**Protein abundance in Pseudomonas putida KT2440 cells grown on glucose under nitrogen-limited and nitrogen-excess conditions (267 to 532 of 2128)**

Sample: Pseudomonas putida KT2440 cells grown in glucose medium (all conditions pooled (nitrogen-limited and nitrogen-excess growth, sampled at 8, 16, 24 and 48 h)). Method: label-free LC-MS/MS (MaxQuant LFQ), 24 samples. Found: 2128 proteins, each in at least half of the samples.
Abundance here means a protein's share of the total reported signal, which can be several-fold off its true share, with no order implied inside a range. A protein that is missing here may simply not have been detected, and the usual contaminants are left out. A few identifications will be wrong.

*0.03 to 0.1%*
Symbol,Protein
accD,Acetyl-coenzyme A carboxylase carboxyl transferase subunit beta
acnA-I,Aconitate hydratase
algP,Transcriptional regulatory protein AlgP
algR,Positive alginate biosynthesis regulatory protein
amaC,Aminotransferase
ansB,Glutaminase-asparaginase
argB,Acetylglutamate kinase
argD,Acetylornithine aminotransferase
argH,Argininosuccinate lyase
argJ,Arginine biosynthesis bifunctional protein ArgJ
argT,Lysine / arginine / ornithine ABC transporter-periplasmic binding protein
aroA,3-phosphoshikimate 1-carboxyvinyltransferase
aroF-I,Phospho-2-dehydro-3-deoxyheptonate aldolase
asd,Aspartate-semialdehyde dehydrogenase
atpH,ATP synthase subunit delta
bamA,Outer membrane protein assembly factor BamA
bamB,Outer membrane protein assembly factor BamB
bamD,Outer membrane protein assembly factor BamD
bkdB,Dihydrolipoamide acetyltransferase component of pyruvate dehydrogenase complex
bktB,Beta-ketothiolase BktB
carA,Carbamoyl phosphate synthase small chain
cbpA,Curved DNA-binding protein
cheA,Chemotaxis histidine kinase CheA
chrR,Quinone reductase
clpA,ATP-dependent serine protease
clpP,ATP-dependent Clp protease proteolytic subunit
coaD,Phosphopantetheine adenylyltransferase
cspD,DNA replication inhibitor
csrA,Translational regulator CsrA
ctpA,Carboxy-terminal-processing protease
cysD,Sulfate adenylyltransferase subunit 2
cysI,"Sulphite reductase hemoprotein, beta subunit"
cysNC,Sulfate adenylyltransferase subunit 1
cysS,Cysteine--tRNA ligase
dacA,D-alanyl-D-alanine carboxypeptidase
dapA,4-hydroxy-tetrahydrodipicolinate synthase
der,GTPase Der
dnaJ,Chaperone protein DnaJ
dnaN,Beta sliding clamp
dppA-I,Dipeptide ABC transporter-periplasmic binding protein
dsbA,Thiol:disulfide interchange protein
eda,KHG/KDPG aldolase
elbB,Glyoxalase
fabA,3-hydroxydecanoyl-[acyl-carrier-protein] dehydratase
fabD,Malonyl CoA-acyl carrier protein transacylase
fadA,3-ketoacyl-CoA thiolase
fadB,Fatty acid oxidation complex subunit alpha
fadE,Medium-long chain acyl-CoA dehydrogenase
fbp,"Fructose-1,6-bisphosphatase class 1"
fbpA,Putative iron(III)
fdhA,Formaldehyde dehydrogenase
fklB-I,Peptidyl-prolyl cis-trans isomerase
fleQ,Transcriptional regulator FleQ
frmA,"Formaldehyde dehydrogenase, glutathione-dependent"
fumC,Fumarate hydratase class II
fur,Ferric uptake regulation protein
galU,UTP--glucose-1-phosphate uridylyltransferase
gatB,Aspartyl/glutamyl-tRNA(Asn/Gln) amidotransferase subunit B
gcvT-I,Aminomethyltransferase
glcB,Malate synthase G
glgB,"1,4-alpha-glucan branching enzyme GlgB"
glgP,"Alpha-1,4 glucan phosphorylase"
glgX,Glycogen debranching enzyme
glmM,Phosphoglucosamine mutase
glmU,Bifunctional protein GlmU
glnG,DNA-binding transcriptional regulator NtrC
glnK,Activator of NRII(GlnL/NtrB) phosphatase
glnS,Glutamine--tRNA ligase
gltI,Glutamate / aspartate ABC transporter-periplasmic binding protein
gltX,Glutamate--tRNA ligase
glyS,Glycine--tRNA ligase beta subunit
gnuK,Gluconokinase
gpmI,"2,3-bisphosphoglycerate-independent phosphoglycerate mutase"
greA,Transcription elongation factor GreA
grxD,Glutaredoxin
gtsD,Mannose/glucose ABC transporter-ATP binding subunit
gyrB,DNA gyrase subunit B
hemB,Delta-aminolevulinic acid dehydratase
hemL,"Glutamate-1-semialdehyde 2,1-aminomutase"
hinT,Aminoacyl-adenylate hydrolase/purine nucleoside phosphoramidase
hisA,1-(5-phosphoribosyl)-5-[(5-phosphoribosylamino)methylideneamino] imidazole-4-carboxamide isomerase
hisD,Histidinol dehydrogenase
hisG,ATP phosphoribosyltransferase
hisS,Histidine--tRNA ligase
hom,Homoserine dehydrogenase
hpd,4-hydroxyphenylpyruvate dioxygenase
hscA,Chaperone protein HscA homolog
hslO,33 kDa chaperonin
ihfA,Integration host factor subunit alpha
ileS,Isoleucine--tRNA ligase
ilvC,Ketol-acid reductoisomerase (NADP(+))
ilvD,Dihydroxy-acid dehydratase
infA,Translation initiation factor IF-1
iscU,Iron-sulfur cluster assembly scaffold protein IscU
ivd,Isovaleryl-CoA dehydrogenase
lolA,Outer-membrane lipoprotein carrier protein
lon-I,Lon protease
lon-II,Lon protease
lptA,Lipopolysaccharide export system protein LptA
lptE,LPS-assembly lipoprotein LptE
lpxC,UDP-3-O-acyl-N-acetylglucosamine deacetylase
malQ,4-alpha-glucanotransferase
mccA,Methylcrotonyl-CoA carboxylase biotin-containing subunit alpha
mccB,Methylcrotonyl-CoA carboxylase biotin-containing subunit beta
mcpA,Methyl-accepting chemotaxis protein McpA
mcpS,Methyl-accepting chemotaxis protein McpS
metG,Methionine--tRNA ligase
mmsA-I,Methylmalonate-semialdehyde dehydrogenase
mmsA-II,Methylmalonate-semialdehyde dehydrogenase
mmsB,3-hydroxyisobutyrate dehydrogenase
mqo3,Probable malate:quinone oxidoreductase 3
mrdA-II,"Peptidoglycan D,D-transpeptidase MrdA"
murA,UDP-N-acetylglucosamine 1-carboxyvinyltransferase
murF,UDP-N-acetylmuramoyl-tripeptide--D-alanyl-D-alanine ligase
nadE,NH(3)-dependent NAD(+) synthetase
ndh,NADH dehydrogenase
nrdB,Ribonucleoside-diphosphate reductase subunit beta
nuoC,NADH-quinone oxidoreductase subunit C/D
nuoG,NADH-quinone oxidoreductase subunit G
nusB,Transcription antitermination protein NusB
nusG,Transcription termination/antitermination protein NusG
parB,Probable chromosome-partitioning protein ParB
paxB,Toxin secretion ATP-binding protein
pepN,Aminopeptidase N
pgi2,Glucose-6-phosphate isomerase 2
pgm,Phosphoglucomutase
phaA,Poly(3-hydroxyalkanoate) polymerase 1
phaC-II,Poly(3-hydroxyalkanoate) polymerase 2
pheS,Phenylalanine--tRNA ligase alpha subunit
pheT,Phenylalanine--tRNA ligase beta subunit
pilH,Protein PilH
pip,Proline iminopeptidase
plpB,NLPA lipoprotein
pmbA,Regulatory protease
ppiA,Peptidyl-prolyl cis-trans isomerase
ppk,Polyphosphate kinase
ppnP,Pyrimidine/purine nucleoside phosphorylase
PP_0116,Putative lipoprotein
PP_0122,DUF2782 domain-containing protein
PP_0166,HlyD family secretion protein
PP_0188,Putative Uroporphyrin-III C-methyltransferase
PP_0189,Putative heme biosynthesis protein
PP_0203,Putative dipeptidase
PP_0235,Peroxidase
PP_0287,AsmA domain-containing protein
PP_0396,UPF0229 protein PP_0396
PP_0541,"Acetyltransferase, GNAT family"
PP_0581,3-oxoacyl-(Acyl-carrier-protein) reductase
PP_0680,Endopeptidase La
PP_0750,Aminopeptidase
PP_0753,Putative Lipoprotein
PP_0759,Peptidase M48 domain-containing protein
PP_0763,Medium-chain-fatty-acid CoA ligase
PP_0797,DUF2383 domain-containing protein
PP_0806,Putative Surface adhesion protein
PP_0909,Imelysin-like domain-containing protein
PP_1230,DUF945 domain-containing protein
PP_1246,Uncharacterized protein
PP_1291,PhoH family protein
PP_1309,Z-ring associated protein G
PP_1352,Nucleotide-binding protein PP_1352
PP_1372,AAA+ ATPase domain-containing protein
PP_1430,Periplasmic serine endoprotease DegP-like
PP_1518,DUF4197 domain-containing protein
PP_1726,"ABC transporter, periplasmic binding protein"
PP_1752,Polyphosphate kinase-2-related domain-containing protein
PP_1756,DUF2059 domain-containing protein
PP_1786,Putative Glycosyl transferase
PP_1816,"Alcohol dehydrogenase, zinc-containing"
PP_2007,p-47-related protein
PP_2084,Putative 4-hydroxy-4-methyl-2-oxoglutarate aldolase
PP_2105,DUF883 domain-containing protein
PP_2132,Universal stress protein
PP_2161,Chromosome partitioning protein ParA
PP_2187,Universal stress protein family
PP_2217,Enoyl-CoA hydratase
PP_2381,Uncharacterized protein
PP_2442,UPF0502 protein PP_2442
PP_2900,Fe2+ zn2+ uptake regulation protein
PP_2928,Saccharopine dehydrogenase
PP_2947,"Putative Transcriptional regulator MvaT, P16 subunit"
PP_3126,Putative polysaccharide exported protein
PP_3431,ThiJ/PfpI family protein
PP_3662,AMP nucleosidase
PP_3691,DNA helicase-related protein
PP_3761,Sensor histidine kinase/response regulator
PP_3804,Metal ABC transporter substrate-binding protein
PP_3924,SCP2 domain-containing protein
PP_3988,ATP-binding protein
PP_4203,Electron transfer flavoprotein-ubiquinone oxidoreductase
PP_4218,Lipase/esterase family protein
PP_4364,Putative Anti-sigma F factor antagonist
PP_4379,Beta-ketoacyl-acyl-carrier-protein synthase I
PP_4421,Putative aminotransferase
PP_4506,Nitroreductase family protein
PP_4521,Putative aerotaxis receptor
PP_4545,Beta-ketodecanoyl-(Acyl-carrier-protein) synthase
PP_4684,Aminoglycoside phosphotransferase domain-containing protein
PP_4689,"Heme/hemin ABC transporter, periplasmic heme/hemin-binding protein"
PP_4704,DUF748 domain-containing protein
PP_4707,OsmY-related protein
PP_4817,MaoC domain protein
PP_4870,Azurin
PP_5319,Lipoprotein
PP_5451,Uncharacterized protein
PP_5525,Secreted protein
PP_5737,Uncharacterized protein
prfB,Peptide chain release factor 2
prlC,Oligopeptidase A
prpB,2-methylisocitrate lyase
prpC,Citrate synthase
prs,Ribose-phosphate pyrophosphokinase
ptsP,Phosphoenolpyruvate-dependent regulator (With NPR and NTR proteins)
ptxD,Putative phosphonate dehydrogenase
purB,Adenylosuccinate lyase
purD,Phosphoribosylamine--glycine ligase
purF,Amidophosphoribosyltransferase
purM,Phosphoribosylformylglycinamidine cyclo-ligase
purT,Formate-dependent phosphoribosylglycinamide formyltransferase
putA,Bifunctional protein PutA
puuD,Uricase/urate oxidase
pvdE,"Pyoverdine ABC export system, fused ATPase and permease components"
pvdI,Non-ribosomal peptide synthetase (Subunit of ferribactin synthase)
pvdY,Hydroxyproline acetylase
rbsB,"Ribose ABC transporter, periplasmic ribose-binding subunit"
rdgC,Recombination-associated protein RdgC
recA,Protein RecA
relA,ATP:GTP 3-pyrophosphotransferase
rfbA,Glucose-1-phosphate thymidylyltransferase
rffG,"dTDP-glucose 4,6-dehydratase"
rhlE,ATP-dependent RNA helicase RhlE
ribAB-I,"3,4-dihydroxy-2-butanone 4-phosphate synthase"
rpmB,Large ribosomal subunit protein bL28
rpmE,Large ribosomal subunit protein bL31
rpmH,Large ribosomal subunit protein bL34
rpoZ,DNA-directed RNA polymerase subunit omega
rpsO,Small ribosomal subunit protein uS15
rpsQ,Small ribosomal subunit protein uS17
rpsT,Small ribosomal subunit protein bS20
sbp-I,Sulfate ABC transporter
sdhB,Succinate dehydrogenase iron-sulfur subunit
secD,Protein translocase subunit SecD
serC,Phosphoserine aminotransferase
speC,Ornithine decarboxylase
spuF,Spermidine/putrescine import ATP-binding protein PotA
sseA,Putative 3-mercaptopyruvate sulfurtransferase
sthA,Soluble pyridine nucleotide transhydrogenase
suhB,Inositol-1-monophosphatase
tal,Transaldolase
thrC,Threonine synthase
topA,DNA topoisomerase 1
tpx,Thiol peroxidase
treY,Maltooligosyl trehalose synthase
trpA,Tryptophan synthase alpha chain
trpC,Indole-3-glycerol phosphate synthase
trpE,Anthranilate synthase component 1
trpS,Tryptophan--tRNA ligase
ttg2D,Toluene tolerance protein
tufA,Elongation factor Tu-A
tyrS,Tyrosine--tRNA ligase
ycaC-I,Putative hydrolase
ychF,Ribosome-binding ATPase YchF
ydcS,"Polyamine ABC transporter, periplasmic polyamine-binding protein"
yfhM,Uncharacterized protein
yidC,Membrane protein insertase YidC
zipA,Cell division protein ZipA